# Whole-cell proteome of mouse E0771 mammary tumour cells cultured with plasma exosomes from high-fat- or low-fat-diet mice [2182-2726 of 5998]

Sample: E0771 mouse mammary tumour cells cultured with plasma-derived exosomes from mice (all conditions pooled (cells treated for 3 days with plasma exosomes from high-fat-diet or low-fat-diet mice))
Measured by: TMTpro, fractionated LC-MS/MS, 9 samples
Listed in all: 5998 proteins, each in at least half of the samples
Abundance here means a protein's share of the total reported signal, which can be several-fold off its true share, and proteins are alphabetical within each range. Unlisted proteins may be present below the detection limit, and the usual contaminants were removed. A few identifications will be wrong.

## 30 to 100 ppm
Aamdc, Mth938 domain-containing protein
Abcf3, ATP-binding cassette sub-family F member 3
Abl2, Tyrosine-protein kinase ABL2
Abr, Active breakpoint cluster region-related protein
Abraxas2, BRISC complex subunit Abraxas 2
Acap1, Arf-GAP with coiled-coil, ANK repeat and PH domain-containing protein 1
Acsl3, Fatty acid CoA ligase Acsl3
Adar, Double-stranded RNA-specific adenosine deaminase
Agpat3, 1-acyl-sn-glycerol-3-phosphate acyltransferase gamma
Ahsa2, Activator of 90 kDa heat shock protein ATPase homolog 2
Ak1, Adenylate kinase isoenzyme 1
Ak3, GTP:AMP phosphotransferase AK3, mitochondrial
Akap13, A-kinase anchor protein 13
Akap8l, A-kinase anchor protein 8-like
Akt1, RAC-alpha serine/threonine-protein kinase
Alkbh5, RNA demethylase ALKBH5
Ampd2, AMP deaminase 2
Ank2, Ankyrin-2
Ankmy2, Ankyrin repeat and MYND domain-containing protein 2
Ankrd28, Serine/threonine-protein phosphatase 6 regulatory ankyrin repeat subunit A
Ankrd52, Serine/threonine-protein phosphatase 6 regulatory ankyrin repeat subunit C
Ano1, Anoctamin-1
Anp32e, Acidic leucine-rich nuclear phosphoprotein 32 family member E
Ap1b1, AP-1 complex subunit beta-1
Ap1g1, AP-1 complex subunit gamma-1
Ap2a2, AP-2 complex subunit alpha-2
Apbb1ip, Amyloid beta A4 precursor protein-binding family B member 1-interacting protein
Apbb2, Amyloid beta precursor protein binding family B member 2
Apmap, Adipocyte plasma membrane-associated protein
Arb2a, Cotranscriptional regulator ARB2A
Arf1/Arf3/Arf2, ADP-ribosylation factor 1
Arfgef1, Brefeldin A-inhibited guanine nucleotide-exchange protein 1
Arhgap30, Rho GTPase-activating protein 30
Arhgap45, Rho GTPase-activating protein 45
Arhgef12, Rho guanine nucleotide exchange factor 12
Arhgef18, Rho guanine nucleotide exchange factor 18
Arhgef40, Rho guanine nucleotide exchange factor 40
Arid4a, AT-rich interactive domain-containing protein 4A
Arih2, E3 ubiquitin-protein ligase ARIH2
Arl3, ADP-ribosylation factor-like protein 3
Armc6, Armadillo repeat-containing protein 6
Arpc5, Actin-related protein 2/3 complex subunit 5
Arpin, Arpin
Asl, Argininosuccinate lyase
Atl2, Atlastin-2
Atp11b, Phospholipid-transporting ATPase IF
Atp2b4, Plasma membrane calcium-transporting ATPase 4
Atp5pf, ATP synthase peripheral stalk subunit F6, mitochondrial
Atp6v0a1, V-type proton ATPase 116 kDa subunit a 1
Aurkb, Aurora kinase B
Aven, Cell death regulator Aven
Axl, Tyrosine-protein kinase receptor UFO
Bax, Apoptosis regulator BAX
Baz2a, Bromodomain adjacent to zinc finger domain protein 2A
Bmp2k, BMP-2-inducible protein kinase
Brd2, Bromodomain-containing protein 2
Brd8, Bromodomain-containing protein 8
Bsg, Basigin
Bysl, Bystin
Cab39, Calcium-binding protein 39
Cactin, Splicing factor Cactin
Camk2g, Calcium/calmodulin-dependent protein kinase type II subunit gamma
Camsap1, Calmodulin-regulated spectrin-associated protein 1
Camsap2, Calmodulin-regulated spectrin-associated protein 2
Carhsp1, Calcium-regulated heat stable protein 1
Casp2, Caspase-2
Cavin3, Caveolae-associated protein 3
Cbll1, E3 ubiquitin-protein ligase Hakai
Cbx4, E3 SUMO-protein ligase CBX4
Cc2d1b, Coiled-coil and C2 domain-containing protein 1B
Ccdc12, Coiled-coil domain-containing protein 12
Ccdc22, Coiled-coil domain-containing protein 22
Ccdc47, PAT complex subunit CCDC47
Ccdc90b, Coiled-coil domain-containing protein 90B, mitochondrial
Cda, Cytidine deaminase
Cdca7, Cell division cycle-associated protein 7
Cdk2, Cyclin-dependent kinase 2
Cdk9, Cyclin-dependent kinase 9
Cenph, Centromere protein H
Cep43, Centrosomal protein 43
Cfap36, Cilia- and flagella-associated protein 36
Chd2, Chromodomain-helicase-DNA-binding protein 2
Chka, Choline kinase alpha
Chp1, Calcineurin B homologous protein 1
Cic, Protein capicua homolog
Ckap2, Cytoskeleton-associated protein 2
Clns1a, Methylosome subunit pICln
Clpb, Mitochondrial disaggregase
Cltb, Clathrin light chain B
Cmpk1, UMP-CMP kinase
Cmss1, Protein CMSS1
Cnot3, CCR4-NOT transcription complex subunit 3
Cnpy2, Protein canopy homolog 2
Cnpy3, Protein canopy homolog 3
Cog2, Conserved oligomeric Golgi complex subunit 2
Col3a1, Collagen alpha-1(III) chain
Commd3, COMM domain-containing protein 3
Cope, Coatomer subunit epsilon
Cops6, COP9 signalosome complex subunit 6
Cpsf3, Cleavage and polyadenylation specificity factor subunit 3
Cpsf4, Cleavage and polyadenylation specificity factor subunit 4
Cryzl1, Quinone oxidoreductase-like protein 1
Csk, Tyrosine-protein kinase CSK
Csnk2a2, Casein kinase II subunit alpha'
Ctnnbl1, Beta-catenin-like protein 1
Cwc25, Pre-mRNA-splicing factor CWC25 homolog
Cyb5b, Cytochrome b5 type B
Cyb5r1, NADH-cytochrome b5 reductase 1
Cyth2/Cyth3, Cytohesin-2
Daam1, Disheveled-associated activator of morphogenesis 1
Dap3, Small ribosomal subunit protein mS29
Dars2, Aspartate--tRNA ligase, mitochondrial
Dcaf1, DDB1- and CUL4-associated factor 1
Dcaf5, DDB1- and CUL4-associated factor 5
Dctn4, Dynactin subunit 4
Dctn6, Dynactin subunit 6
Ddhd2, Triacylglycerol hydrolase DDHD2
Ddost, Dolichyl-diphosphooligosaccharide--protein glycosyltransferase 48 kDa subunit
Ddr2, Discoidin domain-containing receptor 2
Ddx20, Probable ATP-dependent RNA helicase DDX20
Ddx49, Probable ATP-dependent RNA helicase DDX49
Ddx50, ATP-dependent RNA helicase DDX50
Ddx51, ATP-dependent RNA helicase DDX51
Ddx55, ATP-dependent RNA helicase DDX55
Ddx56, Probable ATP-dependent RNA helicase DDX56
Def6, Differentially expressed in FDCP 6
Dennd2b, DENN domain-containing protein 2B
Dgcr8, Microprocessor complex subunit DGCR8
Dhodh, Dihydroorotate dehydrogenase (quinone), mitochondrial
Dhx33, ATP-dependent RNA helicase DHX33
Diaph2, Protein diaphanous homolog 2
Dimt1, Dimethyladenosine transferase
Dlgap4, Disks large-associated protein 4
Dnaaf10, Dynein axonemal assembly factor 10
Dnaja3, DnaJ homolog subfamily A member 3, mitochondrial
Dnpep, Aspartyl aminopeptidase
Dok1, Docking protein 1
Dpp9, Dipeptidyl peptidase 9
Drosha, Ribonuclease 3
Dusp3, Dual specificity protein phosphatase 3
Dynll1, Dynein light chain 1, cytoplasmic
Dynll2, Dynein light chain 2, cytoplasmic
Ece1, Endothelin-converting enzyme 1
Edf1, Endothelial differentiation-related factor 1
Eef2k, Eukaryotic elongation factor 2 kinase
Eif4enif1, Eukaryotic translation initiation factor 4E transporter
Ell, RNA polymerase II elongation factor ELL
Eloa, Elongin-A
Emc1, ER membrane protein complex subunit 1
Emc7, Endoplasmic reticulum membrane protein complex subunit 7
Eml1, Echinoderm microtubule-associated protein-like 1
Eps8, Epidermal growth factor receptor kinase substrate 8
Erap1, Endoplasmic reticulum aminopeptidase 1
Erf, ETS domain-containing transcription factor ERF
Eri1, 3'-5' exoribonuclease 1
Etv6, Transcription factor ETV6
Exo1, Exonuclease 1
Exosc2, Exosome complex component RRP4
Exosc6, Exosome complex component MTR3
Faf1, FAS-associated factor 1
Fam114a2, Protein FAM114A2
Fam32a, Protein FAM32A
Fbxo6, F-box only protein 6
Fen1, Flap endonuclease 1
Fignl1, Fidgetin-like protein 1
Fis1, Mitochondrial fission 1 protein
Fkbp2, Peptidyl-prolyl cis-trans isomerase FKBP2
Fkbp8, Peptidyl-prolyl cis-trans isomerase FKBP8
Fmr1, Fragile X messenger ribonucleoprotein 1
Fnbp1, Formin-binding protein 1
Fosl1, Fos-related antigen 1
Fpgs, Folylpolyglutamate synthase, mitochondrial
Frg1, Protein FRG1
Frmd4a, FERM domain-containing protein 4A
Fstl1, Follistatin-related protein 1
Gatd3, Glutamine amidotransferase-like class 1 domain-containing protein 3, mitochondrial
Ggct, Gamma-glutamylcyclotransferase
Gja1, Gap junction alpha-1 protein
Gle1, mRNA export factor GLE1
Glrx, Glutaredoxin-1
Golga1, Golgin subfamily A member 1
Golga4, Golgin subfamily A member 4
Golph3, Golgi phosphoprotein 3
Gon4l, GON-4-like protein
Gopc, Golgi-associated PDZ and coiled-coil motif-containing protein
Got1, Aspartate aminotransferase, cytoplasmic
Gpalpp1, GPALPP motifs-containing protein 1
Gps1, COP9 signalosome complex subunit 1
Gripap1, GRIP1-associated protein 1
Grwd1, Glutamate-rich WD repeat-containing protein 1
Gss, Glutathione synthetase
Gtf3c2, General transcription factor 3C polypeptide 2
Haus1, HAUS augmin-like complex subunit 1
Herc2, E3 ubiquitin-protein ligase HERC2
Hltf, Helicase-like transcription factor
Hmg20a, High mobility group protein 20A
Hmgn5, High mobility group nucleosome-binding domain-containing protein 5
Hoxd10, Homeobox protein Hox-D10
Hpf1, Histone PARylation factor 1
Hsf1, Heat shock factor protein 1
Hspa2, Heat shock-related 70 kDa protein 2
Hspb8, Heat shock protein beta-8
Hspbp1, Hsp70-binding protein 1
Idi1, Isopentenyl-diphosphate Delta-isomerase 1
Ifi211/Ifi205a, Interferon-activable protein 211
Igfbp4, Insulin-like growth factor-binding protein 4
Ikbkg, NF-kappa-B essential modulator
Imp4, U3 small nucleolar ribonucleoprotein protein IMP4
Impdh1, Inosine-5'-monophosphate dehydrogenase 1
Insr, Insulin receptor
Ints1, Integrator complex subunit 1
Ints6, Integrator complex subunit 6
Ints9, Integrator complex subunit 9
Ipo8, Importin-8
Isy1, Pre-mRNA-splicing factor ISY1 homolog
Itga5, Integrin alpha-5
Itgb5, Integrin beta-5
Jade2, E3 ubiquitin-protein ligase Jade-2
Katnb1, Katanin p80 WD40 repeat-containing subunit B1
Kcnab2, Voltage-gated potassium channel subunit beta-2
Kdm1a, Lysine-specific histone demethylase 1A
Khdc4, KH homology domain-containing protein 4
Kif16b, Kinesin-like protein KIF16B
Kif1c, Kinesin-like protein KIF1C
Kifc1, Kinesin-like protein KIFC1
Knstrn, Small kinetochore-associated protein
Kpna4, Importin subunit alpha-3
Kras, GTPase KRas
Krr1, KRR1 small subunit processome component homolog
Krt8, Keratin, type II cytoskeletal 8
Kti12, Protein KTI12 homolog
Lactb, Serine beta-lactamase-like protein LACTB, mitochondrial
Lamp2, Lysosome-associated membrane glycoprotein 2
Lamtor1, Ragulator complex protein LAMTOR1
Lemd2, LEM domain-containing protein 2
Lig3, DNA ligase 3
Limd1, LIM domain-containing protein 1
Lin54, Protein lin-54 homolog
Lnpk, Endoplasmic reticulum junction formation protein lunapark
Loxl2, Lysyl oxidase homolog 2
Lsm2, U6 snRNA-associated Sm-like protein LSm2
Lsm4, U6 snRNA-associated Sm-like protein LSm4
Lss, Lanosterol synthase
Ltn1, E3 ubiquitin-protein ligase listerin
Maea, E3 ubiquitin-protein transferase MAEA
Map2k1, Dual specificity mitogen-activated protein kinase kinase 1
Map3k4, Mitogen-activated protein kinase kinase kinase 4
Mavs, Mitochondrial antiviral-signaling protein
Mcat, Malonyl-CoA-acyl carrier protein transacylase, mitochondrial
Mccc1, Methylcrotonoyl-CoA carboxylase subunit alpha, mitochondrial
Mcrs1, Microspherule protein 1
Mcts2, Malignant T-cell-amplified sequence 2
Mecr, Enoyl-[acyl-carrier-protein] reductase, mitochondrial
Med8, Mediator of RNA polymerase II transcription subunit 8
Mettl16, RNA N(6)-adenosine-methyltransferase METTL16
Mfn1, Mitofusin-1
Mga, MAX gene-associated protein
Mis18bp1, Mis18-binding protein 1
Mnat1, CDK-activating kinase assembly factor MAT1
Mocs3, Adenylyltransferase and sulfurtransferase MOCS3
Morf4l2, Mortality factor 4-like protein 2
Mov10, Putative helicase MOV-10
Mpi, Mannose-6-phosphate isomerase
Mrpl19, Large ribosomal subunit protein bL19m
Mrpl24, Large ribosomal subunit protein uL24m
Mrpl32, Large ribosomal subunit protein bL32m
Mrpl55, Large ribosomal subunit protein mL55
Mrps18a, Large ribosomal subunit protein mL66
Mrps18b, Small ribosomal subunit protein mS40
Mrps23, Small ribosomal subunit protein mS23
Mrps6, Small ribosomal subunit protein bS6m
Mrps9, Small ribosomal subunit protein uS9m
Mrtfa, Myocardin-related transcription factor A
Mrtfb, Myocardin-related transcription factor B
Mtmr9, Myotubularin-related protein 9
Mtx1, Metaxin-1
Mtx2, Metaxin-2
Mybl2, Myb-related protein B
Mycbp, c-Myc-binding protein
Myo6, Unconventional myosin-VI
Naa16, N-alpha-acetyltransferase 16, NatA auxiliary subunit
Naa40, N-alpha-acetyltransferase 40
Nadk2, NAD kinase 2, mitochondrial
Nap1l4, Nucleosome assembly protein 1-like 4
Naxe, NAD(P)H-hydrate epimerase
Ncaph2, Condensin-2 complex subunit H2
Ncor1, Nuclear receptor corepressor 1
Ndufa10, NADH dehydrogenase [ubiquinone] 1 alpha subcomplex subunit 10, mitochondrial
Ndufa11, NADH dehydrogenase [ubiquinone] 1 alpha subcomplex subunit 11
Ndufb5, NADH dehydrogenase [ubiquinone] 1 beta subcomplex subunit 5, mitochondrial
Ndufs1, NADH-ubiquinone oxidoreductase 75 kDa subunit, mitochondrial
Nelfe, Negative elongation factor E
Nemp1, Nuclear envelope integral membrane protein 1
Nexn, Nexilin
Nfic, Nuclear factor 1 C-type
Nfs1, Cysteine desulfurase
Ngly1, Peptide-N(4)-(N-acetyl-beta-glucosaminyl)asparagine amidase
Nhlrc2, NHL repeat-containing protein 2
Nif3l1, NIF3-like protein 1
Nit1, Deaminated glutathione amidase
Nit2, Omega-amidase NIT2
Nmi, N-myc-interactor
Nmral1, NmrA-like family domain-containing protein 1
Nob1, RNA-binding protein NOB1
Nop53, Ribosome biogenesis protein NOP53
Npepl1, Probable aminopeptidase NPEPL1
Nsrp1, Nuclear speckle splicing regulatory protein 1
Nsun5, 28S rRNA (cytosine-C(5))-methyltransferase
Ntpcr, Cancer-related nucleoside-triphosphatase homolog
Nubp1, Cytosolic Fe-S cluster assembly factor NUBP1
Nup107, Nuclear pore complex protein Nup107
Nup188, Nucleoporin NUP188
Nup54, Nuclear pore complex protein Nup54
Ogfod1, Prolyl 3-hydroxylase OGFOD1
Os9, Protein OS-9
Osbpl11, Oxysterol-binding protein-related protein 11
Osgep, tRNA N6-adenosine threonylcarbamoyltransferase
Otud7b, OTU domain-containing protein 7B
Oxsm, 3-oxoacyl-[acyl-carrier-protein] synthase, mitochondrial
Pafah1b3, Platelet-activating factor acetylhydrolase IB subunit alpha1
Pak4, Serine/threonine-protein kinase PAK 4
Palld, Palladin
Papss1, Bifunctional 3'-phosphoadenosine 5'-phosphosulfate synthase 1
Parn, Poly(A)-specific ribonuclease PARN
Patl1, Protein PAT1 homolog 1
Pdcd2, Programmed cell death protein 2
Pde2a, cGMP-dependent 3',5'-cyclic phosphodiesterase
Pde4a/Pde4d, 3',5'-cyclic-AMP phosphodiesterase 4A
Pdzd8, PDZ domain-containing protein 8
Peak1, Inactive tyrosine-protein kinase PEAK1
Pelo, Protein pelota homolog
Pex19, Peroxisomal biogenesis factor 19
Phf10, PHD finger protein 10
Phf14, PHD finger protein 14
Pip4k2b, Phosphatidylinositol 5-phosphate 4-kinase type-2 beta
Pkn1, Serine/threonine-protein kinase N1
Pkp4, Plakophilin-4
Plcd3, 1-phosphatidylinositol 4,5-bisphosphate phosphodiesterase delta-3
Plekha2, Pleckstrin homology domain-containing family A member 2
Plekhh3, Pleckstrin homology domain-containing family H member 3
Plk1, Serine/threonine-protein kinase PLK1
Pmf1, Polyamine-modulated factor 1
Pmpca, Mitochondrial-processing peptidase subunit alpha
Pmvk, Phosphomevalonate kinase
Pogz, Pogo transposable element with ZNF domain
Polr2i, DNA-directed RNA polymerase II subunit RPB9
Polr2k, DNA-directed RNA polymerases I, II, and III subunit RPABC4
Ppil2, RING-type E3 ubiquitin-protein ligase PPIL2
Ppm1a, Protein phosphatase 1A
Ppm1b, Protein phosphatase 1B
Ppp2r1b, Serine/threonine-protein phosphatase 2A 65 kDa regulatory subunit A beta isoform
Ppp2r5e, Serine/threonine-protein phosphatase 2A 56 kDa regulatory subunit epsilon isoform
Ppp4c, Serine/threonine-protein phosphatase 4 catalytic subunit
Ppp4r3b, Serine/threonine-protein phosphatase 4 regulatory subunit 3B
Ppp6c, Serine/threonine-protein phosphatase 6 catalytic subunit
Prdm10, PR domain zinc finger protein 10
Prdx2, Peroxiredoxin-2
Prdx5, Peroxiredoxin-5, mitochondrial
Prim1, DNA primase small subunit
Prkacb, cAMP-dependent protein kinase catalytic subunit beta
Prpf31, U4/U6 small nuclear ribonucleoprotein Prp31
Prpf39, Pre-mRNA-processing factor 39
Prr11, Proline-rich protein 11
Prr12, Proline-rich protein 12
Prrc1, Protein PRRC1
Psmb2, Proteasome subunit beta type-2
Psmb3, Proteasome subunit beta type-3
Psmg3, Proteasome assembly chaperone 3
Pum1, Pumilio homolog 1
Q8C3W1, Uncharacterized protein C1orf198 homolog
Q8K039, Uncharacterized protein KIAA1143 homolog
Qrich1, Transcriptional regulator QRICH1
Rab10, Ras-related protein Rab-10
Rab18, Ras-related protein Rab-18
Rab23, Ras-related protein Rab-23
Rab5a, Ras-related protein Rab-5A
Rab5c, Ras-related protein Rab-5C
Rab8a, Ras-related protein Rab-8A
Rabggta, Geranylgeranyl transferase type-2 subunit alpha
Rad23a, UV excision repair protein RAD23 homolog A
Rap1gds1, Rap1 GTPase-GDP dissociation stimulator 1
Rars2, Probable arginine--tRNA ligase, mitochondrial
Rassf1, Ras association domain-containing protein 1
Rbbp5, Retinoblastoma-binding protein 5
Rbm19, Probable RNA-binding protein 19
Rbm33, RNA-binding protein 33
Rbm34, RNA-binding protein 34
Rbm5, RNA-binding protein 5
Rbms1/Rbms3, RNA-binding motif, single-stranded-interacting protein 1
Rbpj, Recombining binding protein suppressor of hairless
Recql5, ATP-dependent DNA helicase Q5
Rhot1, Mitochondrial Rho GTPase 1
Ric8a, Chaperone Ric-8A
Ripor1, Rho family-interacting cell polarization regulator 1
Rnaseh2b, Ribonuclease H2 subunit B
rp9, Retinitis pigmentosa 9 protein homolog
Rpl36, Large ribosomal subunit protein eL36
Rpp30, Ribonuclease P protein subunit p30
Rpusd2, Pseudouridylate synthase RPUSD2
Rreb1, Ras-responsive element-binding protein 1
Rrp1, Ribosomal RNA processing protein 1 homolog A
Rrp9, U3 small nucleolar RNA-interacting protein 2
Rsu1, Ras suppressor protein 1
RtcA, RNA 3'-terminal phosphate cyclase
Rtf2, Replication termination factor 2
Rufy1, RUN and FYVE domain-containing protein 1
Rwdd1, RWD domain-containing protein 1
Sacm1l, Phosphatidylinositol-3-phosphatase SAC1
Scara3, Scavenger receptor class A member 3
Sccpdh, Saccharopine dehydrogenase-like oxidoreductase
Sdad1, Protein SDA1 homolog
Sec22b, Vesicle-trafficking protein SEC22b
Sec23a, Protein transport protein Sec23A
Sepsecs, O-phosphoseryl-tRNA(Sec) selenium transferase
Serpinb1a, Leukocyte elastase inhibitor A
Sh3bp1, SH3 domain-binding protein 1
Sh3kbp1, SH3 domain-containing kinase-binding protein 1
Sin3a, Paired amphipathic helix protein Sin3a
Sirt1, NAD-dependent protein deacetylase sirtuin-1
Ska3, SKA complex subunit 3
Slc16a1, Monocarboxylate transporter 1
Slc25a12, Electrogenic aspartate/glutamate antiporter SLC25A12, mitochondrial
Slc25a24, Mitochondrial adenyl nucleotide antiporter SLC25A24
Slc38a2, Sodium-coupled neutral amino acid symporter 2
Slfn9, Schlafen family member 9
Slirp, SRA stem-loop-interacting RNA-binding protein, mitochondrial
Smad1, Mothers against decapentaplegic homolog 1
Smarcb1, SWI/SNF-related matrix-associated actin-dependent regulator of chromatin subfamily B member 1
Smarcd1, SWI/SNF-related matrix-associated actin-dependent regulator of chromatin subfamily D member 1
Smarcd2, SWI/SNF-related matrix-associated actin-dependent regulator of chromatin subfamily D member 2
Smg5, Nonsense-mediated mRNA decay factor SMG5
Smg7, Nonsense-mediated mRNA decay factor SMG7
Smtn, Smoothelin
Smyd5, Protein-lysine N-trimethyltransferase SMYD5
Snap23, Synaptosomal-associated protein 23
Snap47, Synaptosomal-associated protein 47
Snip1, Smad nuclear-interacting protein 1
Snrpe, Small nuclear ribonucleoprotein E
Snrpg, Small nuclear ribonucleoprotein G
Sntb2, Beta-2-syntrophin
Snx4, Sorting nexin-4
Spag5, Sperm-associated antigen 5
Spc24, Kinetochore protein Spc24
Spout1, 28S rRNA (uridine-N(3))-methyltransferase
Sptlc2, Serine palmitoyltransferase 2
Src, Proto-oncogene tyrosine-protein kinase Src
Srp14, Signal recognition particle 14 kDa protein
Srsf2, Serine/arginine-rich splicing factor 2
Stag2, Cohesin subunit SA-2
Stam, Signal transducing adapter molecule 1
Steap3, Metalloreductase STEAP3
Stim1, Stromal interaction molecule 1
Stk38l, Serine/threonine-protein kinase 38-like
Stn1, CST complex subunit STN1
Strn, Striatin
Stx5, Syntaxin-5
Sumf2, Inactive C-alpha-formylglycine-generating enzyme 2
Surf1, Surfeit locus protein 1
Svil, Supervillin
Syne1, Nesprin-1
Synpo, Synaptopodin
Tacc1, Transforming acidic coiled-coil-containing protein 1
Tada3, Transcriptional adapter 3
Taf5, Transcription initiation factor TFIID subunit 5
Talpid3, Protein TALPID3
Taok1, Serine/threonine-protein kinase TAO1
Tbc1d10a, TBC1 domain family member 10A
Tbc1d4, TBC1 domain family member 4
Tbcel, Tubulin-specific chaperone cofactor E-like protein
Tbrg4, FAST kinase domain-containing protein 4
Tdp1, Tyrosyl-DNA phosphodiesterase 1
Tex264, Testis-expressed protein 264 homolog
Thoc1, THO complex subunit 1
Thyn1, Thymocyte nuclear protein 1
Timeless, Protein timeless homolog
Timm8a1, Mitochondrial import inner membrane translocase subunit Tim8 A
Tjp2, Tight junction protein 2
Tle3, Transducin-like enhancer protein 3
Tm9sf1, Transmembrane 9 superfamily member 1
Tm9sf4, Transmembrane 9 superfamily member 4
Tma16, Translation machinery-associated protein 16
Tmem209, Transmembrane protein 209
Tmtc3, Protein O-mannosyl-transferase TMTC3
Tnrc6a, Trinucleotide repeat-containing gene 6A protein
Tom1, Target of Myb1 membrane trafficking protein
Tomm22, Mitochondrial import receptor subunit TOM22 homolog
Tonsl, Tonsoku-like protein
Topbp1, DNA topoisomerase 2-binding protein 1
Tp53, Cellular tumor antigen p53
Trim27, Zinc finger protein RFP
Trmt1, tRNA (guanine(26)-N(2))-dimethyltransferase
Tsc1, Hamartin
Tsnax, Translin-associated protein X
Tuba4a, Tubulin alpha-4A chain
Tubb3, Tubulin beta-3 chain
Tubgcp2, Gamma-tubulin complex component 2
Txndc9, Thioredoxin domain-containing protein 9
Txnrd3, Thioredoxin reductase 3
Uap1, UDP-N-acetylhexosamine pyrophosphorylase
Uap1l1, UDP-N-acetylhexosamine pyrophosphorylase-like protein 1
Uba5, Ubiquitin-like modifier-activating enzyme 5
Ube2e1, Ubiquitin-conjugating enzyme E2 E1
Ube2g2, Ubiquitin-conjugating enzyme E2 G2
Ubr7, Putative E3 ubiquitin-protein ligase UBR7
Unc5b, Netrin receptor UNC5B
Urb1, Nucleolar pre-ribosomal-associated protein 1
Uri1, Unconventional prefoldin RPB5 interactor
Usp16, Ubiquitin carboxyl-terminal hydrolase 16
Usp48, Ubiquitin carboxyl-terminal hydrolase 48
Vamp4, Vesicle-associated membrane protein 4
Vapb, Vesicle-associated membrane protein-associated protein B
Vbp1, Prefoldin subunit 3
Virma, Protein virilizer homolog
Vps51, Vacuolar protein sorting-associated protein 51 homolog
Vwa5a, von Willebrand factor A domain-containing protein 5A
Wac, WW domain-containing adapter protein with coiled-coil
Washc4, WASH complex subunit 4
Wasl, Actin nucleation-promoting factor WASL
Wdr4, tRNA (guanine-N(7)-)-methyltransferase non-catalytic subunit WDR4
Wrnip1, ATPase WRNIP1
Wwc2, Protein WWC2
Wwp2, NEDD4-like E3 ubiquitin-protein ligase WWP2
Xab2, Pre-mRNA-splicing factor SYF1
Xpo4, Exportin-4
Xrcc6, X-ray repair cross-complementing protein 6
Xrn1, 5'-3' exoribonuclease 1
Yju2, Splicing factor YJU2
Ykt6, Synaptobrevin homolog YKT6
Yme1l1, ATP-dependent zinc metalloprotease YME1L1
Yrdc, Threonylcarbamoyl-AMP synthase
Ythdc1, YTH domain-containing protein 1
Ythdc2, 3'-5' RNA helicase YTHDC2
Zbtb7a, Zinc finger and BTB domain-containing protein 7A
Zc3h13, Zinc finger CCCH domain-containing protein 13
Zc3hav1, Zinc finger CCCH-type antiviral protein 1
Zeb1, Zinc finger E-box-binding homeobox 1
Zmynd11, Zinc finger MYND domain-containing protein 11
Znf106, Zinc finger protein 106
Znf148, Zinc finger protein 148
Znf24, Zinc finger protein 24
Znf512, Zinc finger protein 512
Znf516, Zinc finger protein 516
Znf593, Zinc finger protein 593
Znf800, Zinc finger protein 800
Znfx1, NFX1-type zinc finger-containing protein 1